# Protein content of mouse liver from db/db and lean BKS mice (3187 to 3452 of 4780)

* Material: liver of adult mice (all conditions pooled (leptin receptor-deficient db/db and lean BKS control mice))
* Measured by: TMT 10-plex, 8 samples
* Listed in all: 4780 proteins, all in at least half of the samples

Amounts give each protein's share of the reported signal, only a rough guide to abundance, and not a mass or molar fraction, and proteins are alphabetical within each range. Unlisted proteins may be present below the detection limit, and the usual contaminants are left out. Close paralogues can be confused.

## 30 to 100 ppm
Acap2; Acp5; Adam17; Ago1/Ago3; Agrn; Akap12; Alas2; Alg10b; Ankrd28; Ankzf1; Anp32b; Anp32e; Apoc4; Arhgap29; Armc1; Armc10; Armc6; Armc8; Bag1; Bcl2l1; Bloc1s5; C1rl; C4bpa; Cab39l; Capg; Carhsp1; Cd38.
Cdc42bpg; Cdkn2c; Chid1; Cldn3; Clptm1l; Coa3; Cog6; Col6a5; Commd4; Commd8; Copz1; Cox7b; Cryzl1; Ctdp1; Cyb5r4; Cyp2j6; Cyp2u1; Cyp39a1; Cyp7a1; Dad1; Dapk3; Dbn1; Dcaf7; Dctn3; Ddah2; Dhx36; Dnajc22.
Dnajc24; Dnajc5; Dnajc8; Dock5; Dtd2; Eif6; Eno3; Enpp4; Epb42; Epm2aip1; Erg28; Eri3; Ermp1; Eva1a; Exosc2; Exosc8; F11; Fbxo4; Fitm2; Ftsj3; Galk2; Gfer; Ggt5; Gls; Gna12; Golga7; Gosr2.
Grb14; Grb7; Grwd1; Guk1; Hgsnat; Hmgb2; Hmox1; Homer2; Hs1bp3; Hsd3b7; Igfbp2; Ighm; Il1rap; Ints3; Isy1; Itgb2; Kif3b/Kif3c; Kpna3; Lamp2; Lrrc40; Lsm2; Lsr; Luc7l; Lzic; Mad1l1; Map2k4; Map2k6.
Mark2; Mcam; Mesd; Mlx; Mms19; Mrpl17; Mrpl18; Mrpl50; Mrps11; Msi2; Mtnd1; Mtnd4; Mup2; Mvd; Myef2; Myorg; Nat9; Ndst1; Ndufaf3; Ndufaf5; Necap1; Necap2; Nedd8; Nelfb; Ngef; Nmt2; Nop16.
Nup214; Nup35; Nup54; Oga; Ovca2; P01878 (Ig alpha chain C region); Pafah1b3; Pald1; Pank1; Pawr; Pck2; Pdcl3; Pigs; Plrg1; Pml; Pmvk; Pnpla6; Polr2e; Ppox; Ppp2r1b; Ppp4r2; Ppp6r1; Prpsap2; Psmg2; Ptbp1; Ptcd2; Ptgr1.
Ptpn3; Pus10; Rab21; Rab22a; Rab35; Rab4a; Rab5a; Rab5b; Rala; Ralbp1; Ranbp1; Rbm15/Rbm15b; Rbm42; Rbms1/Rbms3; Rbp4; Rchy1; Rdh13; Rfc4; Rint1; Rmc1; Rnf20; Rpf2; Rtn3; Rwdd4; Sdf2l1; Sdhc; Sdhd.
Sec61b; Sec61g; Sf3b6; Shroom2; Sirt4; Slc1a2; Slc35a1; Slc39a11; Slc6a13; Slirp; Slx9; Snrnp40; Snta1; Sptlc1; Srrm1; Ssr1; St3gal1; St3gal5; St6gal1; Stat6; Stx7; Stx8; Sult3a1; Sumo2; Syne2; Tango2; Taok1.
Tbc1d10a; Tcn2; Thnsl1; Thoc1; Thumpd1; Tmem11; Tmem177; Tmpo; Tmx2; Tom1l2; Tpd52; Tra2a; Trappc13; Trappc2l; Trip10; Trmu; Tspan9; Ttc39b; Ttll12; Ttr; U2af2; Ube2d3/Ube2d2; Ube2f; Ube2j1; Ubl5; Ubr5; Ubxn4.
Use1; Usp16; Usp30; Utp4; Vamp8; Vkorc1; Vps26c; Vps33b; Vps37a; Vps4a; Vti1b; Washc2; Wdr3; Wdr44; Wdr48; Wdr83; Wdr91; Xpo4; Zbtb20; Zfpl1; Znf326; Znf330; Zyx.